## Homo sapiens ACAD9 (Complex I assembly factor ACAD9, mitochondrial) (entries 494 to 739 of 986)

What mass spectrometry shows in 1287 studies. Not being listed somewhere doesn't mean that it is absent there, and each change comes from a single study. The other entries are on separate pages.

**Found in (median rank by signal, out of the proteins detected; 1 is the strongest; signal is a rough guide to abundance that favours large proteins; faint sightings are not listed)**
• OMM2.5 cells | rank 1300 of 3400 (1 study)
• esophagus | rank 1600 of 4600 (4 studies, 620 to 2200)
• SiHa cells (Homo sapiens with Human papillomavirus type 16) | rank 1500 of 3900 (1 study)
• iPSC-derived endothelial cells | rank 1900 of 6700 (1 study)
• OVCAR-8 cells | rank 1800 of 6000 (3 studies, 1100 to 2600)
• colorectal tumor | rank 1500 of 4000 (5 studies, 1200 to 2300)
• bone marrow | rank 1400 of 3800 (2 studies, 1300 to 1600)
• nasal epithelium ALI culture | rank 1500 of 4300 (1 study)
• nasal epithelium ALI culture (Homo sapiens with Severe acute respiratory syndrome coronavirus 2) | rank 1500 of 4300 (1 study)
• HEK293 Flp-In cells | rank 2200 of 8400 (1 study)
• HPNE cells | rank 1700 of 4900 (1 study)
• placenta | rank 940 of 1600 (1 study)
• pericytes (Homo sapiens with Severe acute respiratory syndrome coronavirus 2) | rank 1900 of 6500 (1 study)
• KM12L4a cells | rank 1800 of 5600 (1 study)
• SH-SY5Y cells | rank 2000 of 7300 (14 studies, middle half 1700 to 2100)
• meninges | rank 1300 of 3100 (1 study)
• PC-3 cells | rank 1800 of 5800 (10 studies, middle half 1400 to 2400)
• dermal lymphatic endothelial cells | rank 1600 of 4600 (1 study)
• SW480 and SW620 cells | rank 1400 of 3700 (1 study)
• 92-1 cells | rank 1300 of 2900 (1 study)
• cerebral organoids | rank 1900 of 6100 (7 studies, 1400 to 2200)
• renal proximal tubular epithelial cells | rank 2100 of 7500 (1 study)
• imBMEP-A cells | rank 1400 of 3500 (1 study)
• endothelial colony forming cells | rank 2200 of 8300 (1 study)
• temporal cortex | rank 1700 of 4800 (2 studies, 1500 to 1800)
• SeAx cells | rank 1400 of 3500 (1 study)
• BT-474 cells | rank 1800 of 5800 (4 studies, 600 to 3400)
• iPSC-derived myoblasts | rank 1800 of 5700 (1 study)
• UT-7 cells | rank 1800 of 5900 (1 study)
• bone marrow stromal stem cells | rank 1500 of 3700 (1 study)
• A549-ACE2 cells | rank 1800 of 5700 (3 studies, 1600 to 2500)
• C3A cells | rank 1400 of 3400 (1 study)
• giant cell tumor of bone cells | rank 2000 of 7000 (1 study)
• lung | rank 1700 of 4700 (7 studies, 900 to 2900)
• lung tumor | rank 1700 of 4700 (5 studies, 1400 to 1800)
• QBI-293 cells | rank 2000 of 7000 (1 study)
• KGN cells | rank 1600 of 4100 (3 studies, 1500 to 1700)
• IMR-90 cells | rank 2100 of 7500 (1 study)
• trophoblast stem cells | rank 1800 of 5200 (2 studies, 1600 to 1900)
• platelets | rank 1400 of 3300 (4 studies, 870 to 2100)
• colon cancer cells | rank 1900 of 6100 (1 study)
• colon | rank 1600 of 4400 (5 studies, 1100 to 2300)
• MDA-MB-231 cells | rank 1700 of 4700 (34 studies, middle half 1300 to 1900)
• colon mucosa | rank 1500 of 3700 (4 studies, 1200 to 1600)
• CCRF-CEM cells | rank 1500 of 3600 (1 study)
• H292 cells | rank 1000 of 1700 (1 study)
• H1299 cells | rank 2100 of 7300 (3 studies, 840 to 2600)
• iPSC-derived cortical neurons | rank 1800 of 5500 (2 studies, 1000 to 2600)
• adrenal gland | rank 2000 of 6300 (3 studies, 1500 to 2200)
• MEG-01 cells | rank 2100 of 7300 (2 studies, 1700 to 2500)
• pancreatic ductal adenocarcinoma cells | rank 940 of 1400 (1 study)
• iPS cells | rank 2100 of 7100 (2 studies)
• HPAF-II cells | rank 1700 of 4900 (1 study)
• metastatic pancreatic ductal adenocarcinoma tumor | rank 2100 of 7000 (1 study)
• renal proximal tubular epithelial cells (Homo sapiens with BK polyomavirus) | rank 2200 of 7500 (1 study)
• A375R cells | rank 1900 of 5600 (1 study)
• hTERT-BJ-5ta fibroblasts | rank 1200 of 2300 (1 study)
• ovarian carcinoma | rank 1700 of 4400 (1 study)
• CD8+ T cell clones | rank 1300 of 2800 (1 study)
• iPSC-derived neurons | rank 2100 of 6900 (5 studies, 1600 to 2500)
• K562 cells | rank 2000 of 6200 (19 studies, middle half 1400 to 2600)
• AsPC-1 cells | rank 1700 of 4600 (2 studies, 450 to 2900)
• Ramos cells | rank 1900 of 5500 (4 studies, 1100 to 2100)
• A549 cells (Homo sapiens with Influenza A virus) | rank 2100 of 7100 (4 studies, 800 to 2800)
• MKN cells | rank 1200 of 2200 (1 study)
• muscle-tendon tissue | rank 1400 of 3000 (1 study)
• HFF cells infected with parasites (Toxoplasma gondii with Homo sapiens) | rank 1600 of 4000 (1 study)
• A549-ACE2 cells (Homo sapiens with Severe acute respiratory syndrome coronavirus 2) | rank 1900 of 5700 (3 studies, 1600 to 2600)
• melanoma | rank 2200 of 7300 (3 studies, 1500 to 2600)
• A1847 cells | rank 1700 of 4400 (1 study)
• PEER cells | rank 1500 of 3400 (1 study)
• soleus muscle | rank 1700 of 4700 (2 studies, 1400 to 2100)
• SK-N-SH cells (Homo sapiens with Japanese encephalitis virus) | rank 1400 of 3200 (1 study)
• foreskin fibroblasts | rank 1800 of 5100 (2 studies, 1600 to 2100)
• dental pulp stem cells | rank 1700 of 4400 (1 study)
• A375 cells | rank 2000 of 6000 (13 studies, middle half 1600 to 2400)
• HUVEC-CS cells | rank 2000 of 5900 (1 study)
• JHOC-5 cells | rank 2100 of 6900 (2 studies, 2000 to 2300)
• medulloblastoma | rank 2300 of 7700 (2 studies, 1800 to 2700)
• T cells | rank 1700 of 4200 (6 studies, 1300 to 1900)
• hematopoietic stem cells | rank 1500 of 3500 (1 study)
• NLF cells | rank 1500 of 3600 (1 study)
• intracellular in epithelial cells (Pseudomonas aeruginosa with Homo sapiens) | rank 1700 of 4200 (1 study)
• colorectal adenoma | rank 1900 of 5200 (2 studies, 1400 to 2400)
• SCC-25 cells | rank 1500 of 3300 (1 study)
• vertebra | rank 2000 of 5700 (1 study)
• perirhinal cortex | rank 1800 of 4900 (1 study)
• LOUCY cells | rank 1600 of 3600 (1 study)
• HFF-1 cells | rank 1900 of 5400 (3 studies, 1300 to 2700)
• nasal mucosa | rank 1700 of 4000 (1 study)
• hippocampus | rank 1700 of 4200 (3 studies, 1400 to 2300)
• entorhinal cortex | rank 1800 of 4800 (1 study)
• MD55A3 cells | rank 2300 of 7700 (1 study)
• HPAC cells | rank 1300 of 2400 (3 studies, 400 to 1400)
• ALL-SIL cells | rank 1500 of 3300 (1 study)
• cytotrophoblast progenitor cells | rank 1400 of 2900 (1 study)
• LM2 cells | rank 2300 of 7400 (1 study)
• blastocyst | rank 2000 of 5800 (1 study)
• CHME3 cells | rank 1600 of 3800 (1 study)
• SK-N-SH cells (Homo sapiens with West Nile virus) | rank 1500 of 3200 (1 study)
• hESC-derived organoids | rank 2200 of 7200 (1 study)
• THP-1 cells (Homo sapiens with Mycobacterium marinum) | rank 1500 of 3100 (1 study)
• intestinal organoid monolayers (Homo sapiens with microbial community) | rank 2100 of 6300 (1 study)
• type 1 skeletal muscle fibers | rank 1200 of 1900 (1 study)
• KM12 cells | rank 2000 of 5500 (2 studies, 900 to 3100)
• skin | rank 1600 of 3400 (10 studies, middle half 1200 to 1900)
• SNU-C5 cells (Homo sapiens with Escherichia coli) | rank 2600 of 9100 (1 study)
• iPSC-derived midbrain dopaminergic neurons | rank 2200 of 6800 (2 studies, 1900 to 2600)
• brainstem | rank 1700 of 4000 (1 study)
• jejunal mucosa | rank 2200 of 6400 (1 study)
• HSC-6 cells | rank 1500 of 3200 (1 study)
• MOLT-16 cells | rank 1600 of 3400 (1 study)
• RPTEC/TERT1 cells | rank 1600 of 3300 (2 studies, 1500 to 1600)
• SK-N-BE(2)-C cells | rank 1900 of 4700 (1 study)
• anterior lens capsule | rank 2000 of 5500 (1 study)
• OCI cells | rank 1500 of 2900 (1 study)
• skeletal muscle myotubes | rank 1600 of 3400 (2 studies, 1100 to 2100)
• induced regulatory T cells | rank 1600 of 3500 (1 study)
• cholangiocytes | rank 2400 of 7500 (1 study)
• P12-ICHIKAWA cells | rank 1600 of 3300 (1 study)
• dermis | rank 1400 of 2500 (2 studies, 980 to 1800)
• hepatocyte-like cells | rank 1600 of 3300 (1 study)
• lung microvascular endothelial cells | rank 1900 of 4600 (1 study)
• frontal cortex | rank 1700 of 3900 (4 studies)
• Huh-7 Lunet cells | rank 1400 of 2700 (1 study)
• MAST109 cells | rank 2600 of 8700 (1 study)
• NUGC cells | rank 1300 of 2200 (1 study)
• activated CD4+ T cells | rank 1600 of 3400 (1 study)
• double-positive cells | rank 2100 of 5800 (1 study)
• dentate gyrus | rank 1900 of 4900 (1 study)
• SCC13 cells | rank 1800 of 4400 (1 study)
• HepaRG cells | rank 1300 of 2200 (3 studies, 800 to 1400)
• adrenal medulla | rank 1400 of 2400 (1 study)
• pelvis bone marrow | rank 2100 of 5500 (1 study)
• neurons | rank 2100 of 5800 (1 study)
• olfactory mucosa | rank 1600 of 3300 (1 study)
• white matter | rank 1700 of 3600 (3 studies, 790 to 2100)
• bronchial epithelial cells | rank 1900 of 4600 (2 studies, 1800 to 2000)
• RPE1 cells | rank 1900 of 4600 (3 studies, 990 to 2400)
• SNU-C5 cells | rank 2500 of 8000 (1 study)
• naive T cells | rank 2100 of 5400 (1 study)
• monocyte-derived mature dendritic cells (Homo sapiens with Human alphaherpesvirus 1) | rank 1800 of 3900 (1 study)
• MUTZ-3 cells | rank 1800 of 4200 (1 study)
• neural progenitor cells | rank 2400 of 7300 (3 studies, 2100 to 2600)
• HFE cells | rank 1200 of 1700 (1 study)
• Mast97 cells | rank 2700 of 8700 (1 study)
• neural stem cell spheroids | rank 1500 of 2600 (1 study)
• esophageal epithelium | rank 1400 of 2500 (1 study)
• HFFF-TERT fibroblasts (Homo sapiens with human cytomegalovirus) | rank 2200 of 5800 (1 study)
• SGBS preadipocytes | rank 1500 of 2600 (1 study)
• DAOY cells | rank 2200 of 5900 (2 studies, 1800 to 2700)
• type 2 skeletal muscle fibers | rank 1300 of 1900 (1 study)
• monocytes | rank 1600 of 2900 (4 studies, 340 to 2100)
• RERF-LC-KJ cells | rank 1700 of 3300 (1 study)
• AGS cells | rank 2100 of 5300 (3 studies, 1800 to 2700)
• tumor | rank 2300 of 6200 (1 study)
• SUP-T1 cells | rank 1600 of 3100 (1 study)
• induced pluripotent stem cells | rank 2500 of 7500 (14 studies, middle half 2100 to 3000)
• pluripotent stem cell-derived neurons | rank 1900 of 4100 (1 study)
• NCI-H292 cells | rank 1300 of 2000 (1 study)
• lymphoma cell lines | rank 2800 of 9100 (1 study)
• MelJuSo cells | rank 2100 of 5000 (2 studies, 1600 to 2600)
• alveolar type 2 epithelial cells | rank 1500 of 2600 (1 study)
• stem cell-derived cerebral organoids | rank 2200 of 5600 (1 study)
• exocrine pancreas parenchyma | rank 1500 of 2500 (1 study)
• OPM-2 cells | rank 2700 of 8100 (1 study)
• HCT-15 cells | rank 2300 of 5900 (2 studies, 1500 to 3000)
• embryonic stem cells | rank 2500 of 7200 (5 studies, 1200 to 3100)
• blood neutrophils | rank 1800 of 3800 (7 studies, 1000 to 2700)
• pleura | rank 2200 of 5500 (1 study)
• urinary bladder | rank 2000 of 4600 (1 study)
• mature monocyte-derived dendritic cells (Homo sapiens with human herpesvirus 1) | rank 1900 of 3800 (1 study)
• NCI-H2030 cells | rank 2300 of 5600 (2 studies, 2100 to 2400)
• H226 cells | rank 1700 of 3100 (1 study)
• ABC-1 cells | rank 1700 of 3300 (1 study)
• bronchial epithelial cells (Homo sapiens with Severe acute respiratory syndrome-related coronavirus) | rank 2200 of 5400 (1 study)
• olfactory bulb | rank 1700 of 3000 (2 studies, 1600 to 1700)
• medulloblastoma tumor | rank 2800 of 8300 (1 study)
• bronchial epithelial cells (Homo sapiens with Severe acute respiratory syndrome coronavirus 2) | rank 2200 of 5400 (1 study)
• MO3.13 cells | rank 1700 of 3200 (1 study)
• MFM223 and MDA-MB-231 cells | rank 2600 of 6900 (1 study)
• paraganglioma | rank 1800 of 3500 (1 study)
• pancreatic stroma | rank 1400 of 2000 (1 study)
• neutrophils | rank 1700 of 2900 (3 studies, 1400 to 2100)
• premotor cortex | rank 1900 of 3700 (1 study)
• BJ fibroblasts | rank 1600 of 2500 (1 study)
• trophectoderm stem cells | rank 1700 of 3000 (1 study)
• KARPAS-45 cells | rank 1800 of 3400 (1 study)
• rectal cancer | rank 2000 of 4000 (1 study)
• HSB-2 cells | rank 1800 of 3300 (1 study)
• DU145 cells | rank 2500 of 6200 (2 studies, 2000 to 3000)
• teratoma | rank 1900 of 3400 (1 study)
• CD4+CCR6+ T cells | rank 2300 of 5000 (1 study)
• HMy2.C1R cells | rank 2800 of 7700 (1 study)
• HK-2 cells | rank 2200 of 4600 (2 studies, 2000 to 2400)
• SK-MEL-239 cells | rank 2200 of 4700 (1 study)
• ileum | rank 1900 of 3500 (1 study)
• MDA-MB-415 cells | rank 2100 of 4000 (1 study)
• monocyte-derived mature dendritic cells (Homo sapiens with Human alphaherpesvirus 2) | rank 2000 of 3900 (1 study)
• pancreatic β-like cell spheroids | rank 1600 of 2400 (1 study)
• thymus | rank 1800 of 3100 (1 study)
• JSQ-3 cells | rank 1900 of 3300 (1 study)
• ventricular zone | rank 1700 of 2600 (1 study)
• cardiac fibroblasts | rank 1600 of 2400 (1 study)
• stratum corneum | rank 2000 of 3500 (1 study)
• HBEC3-KT cells | rank 2300 of 4600 (1 study)
• aortic smooth muscle cells | rank 2400 of 5300 (1 study)
• adipose-derived stem cells | rank 1900 of 3100 (1 study)
• A549-ACE2 cells (Homo sapiens with Severe acute respiratory syndrome-related coronavirus) | rank 2500 of 5700 (1 study)
• mature monocyte-derived dendritic cells (Homo sapiens with human herpesvirus 2) | rank 2100 of 3800 (1 study)
• high-grade glioma | rank 2300 of 4600 (1 study)
• VL-17A cells | rank 2700 of 6100 (1 study)
• circulating osteoprogenitor cells | rank 1800 of 2900 (1 study)
• cultured breast cell line | rank 2800 of 6900 (1 study)
• BT40 cells | rank 2300 of 4600 (1 study)
• small airway | rank 1800 of 2600 (1 study)
• PC-3 and PC-3M cells | rank 1800 of 2600 (1 study)
• IMR-32 cells | rank 1900 of 3200 (1 study)
• mitral valve | rank 1900 of 3000 (1 study)
• monocyte-derived mature dendritic cells | rank 2100 of 3900 (1 study)
• stem cell-derived islets | rank 2400 of 4700 (1 study)
• aortic valve | rank 2200 of 3800 (1 study)
• skull bone marrow | rank 2300 of 4300 (1 study)
• RMG-1 cells | rank 1800 of 2500 (1 study)
• medulla oblongata | rank 1900 of 2900 (1 study)
• HD-MB03 cells | rank 2300 of 4300 (2 studies)
• Patu-T cells | rank 1900 of 2800 (1 study)
• dorsolateral prefrontal cortex | rank 1900 of 2800 (1 study)
• embryoid bodies | rank 3000 of 7200 (1 study)
• skin mast cells | rank 1900 of 2900 (1 study)
• Huh7 xenograft tumor (Homo sapiens with Mus musculus) | rank 2400 of 4400 (1 study)
• NCI-H1650 cells | rank 2100 of 3300 (1 study)
• SK-N-SH cells (Homo sapiens with Severe acute respiratory syndrome coronavirus 2) | rank 2500 of 4600 (1 study)
• placental villi | rank 2100 of 3200 (1 study)
• meibomian gland carcinoma cells | rank 2200 of 3800 (1 study)
• hepatic progenitor cells | rank 2100 of 3400 (1 study)
• adipose tissue mast cells | rank 2000 of 3000 (1 study)
• regulatory T cells | rank 2100 of 3100 (1 study)
• mature monocyte-derived dendritic cells | rank 2300 of 3800 (1 study)
• TIG-3 cells | rank 3100 of 6700 (1 study)
• conventional CD4+ T cells | rank 2000 of 3000 (1 study)
• carotid atherosclerotic plaque | rank 2500 of 4400 (1 study)
• 2102Ep cells | rank 2100 of 3200 (1 study)
• articular chondrocytes | rank 3200 of 7200 (1 study)
• naive pluripotent stem cells | rank 2500 of 4300 (1 study)
• diffuse intrinsic pontine glioma cells | rank 2200 of 3300 (1 study)